== CASTOR1 (Cytosolic arginine sensor for mTORC1 subunit 1), Homo sapiens ==

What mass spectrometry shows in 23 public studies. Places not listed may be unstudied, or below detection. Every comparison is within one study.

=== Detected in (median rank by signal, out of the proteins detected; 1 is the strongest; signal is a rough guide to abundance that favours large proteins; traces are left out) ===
- IMR-90 cells  rank 1700 of 7500 (1 study)
- RCC4 cells  rank 1800 of 6300 (1 study)
- MEG-01 cells  rank 2400 of 7400 (1 study)
- skin organoid epidermis  rank 2800 of 7100 (1 study)
- A549 cells (Homo sapiens with Simian adenovirus Y25 with Severe acute respiratory syndrome coronavirus 2)  rank 3600 of 6400 (1 study)
- organotypic epidermis  rank 3800 of 6700 (1 study)
- Jurkat cells  rank 4800 of 8300 (2 studies, 4600 to 5000)
- A549 cells  rank 5100 of 8000 (2 studies, 3500 to 6600)
- trophectoderm-like cells  rank 5900 of 8600 (1 study)
- prostate cancer cells  rank 6400 of 9600 (1 study)

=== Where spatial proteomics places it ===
- cytosol  U2OS cells

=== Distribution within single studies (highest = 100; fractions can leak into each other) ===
- DND-41 cells 100, PEER cells 67, CCRF-CEM cells 67, BE-13 cells 57, down to PF-382 cells 8

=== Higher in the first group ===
- osteogenic induction for 14 days vs growth medium (day 0), mock control cells [human ASC/TERT1 adipose-derived mesenchymal stem cells carrying an empty vector]: 1.5-fold (n=3)
- Inflachromene (5 days) vs untreated [proliferative early-passage human IMR90 lung fibroblasts]: 2.1-fold (n=3)
- serum starvation (0.01% FBS, 1 day) vs complete medium [proliferative early-passage human IMR90 lung fibroblasts]: 2.5-fold (n=3)
- day 1 vs day 0 of neuronal differentiation [H9 human embryonic stem cells differentiating into induced neurons by NGN2 induction]: 1.4-fold (n=2)
- day 2 vs day 0 of neuronal differentiation [H9 human embryonic stem cells differentiating into induced neurons by NGN2 induction]: 1.7-fold (n=2)
- day 4 vs day 0 of neuronal differentiation [H9 human embryonic stem cells differentiating into induced neurons by NGN2 induction]: 1.4-fold (n=2)
- day 17 of differentiation vs day 0 [human induced pluripotent stem cells differentiated into keratinocytes in culture]: 1.7-fold (n=5)
- 10 nM R1881 vs ethanol vehicle [human LNCaP cells grown in charcoal-stripped serum medium]: 3.9-fold (n=3)
- JWJ-01-306 (5 days) vs DMSO [human pancreatic ductal adenocarcinoma cells]: 1.6-fold (n=3)
- differentiation for 10 days vs undifferentiated, wild type [human SH-SY5Y neuroblastoma cells]: 2.7-fold (n=3)

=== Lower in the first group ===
- HNF4A DNA-binding domain deletion vs wild type, at day 9 [hepatic progenitor cells (day 9 of differentiation) derived from human embryonic stem cells]: 2-fold (n=4)
- differentiation day 4 (96 h) vs proliferating myoblasts (day -1) [immortalized human KM155C25 skeletal muscle satellite cells]: 1.3-fold (n=3)
- long-term estrogen-deprived (LTED) cells in their own estrogen-free medium vs parental cells in normal medium [human MCF7 breast cancer cells]: quantified only in parental (n=3)
- 10 µM TBBPA vs DMSO (8 days) [in vitro differentiated human SGBS adipocytes]: 1.8-fold (n=4)
- reconditioning with whole blood vs decellularized [tissue-engineered human veins]: 1.4-fold (n=15)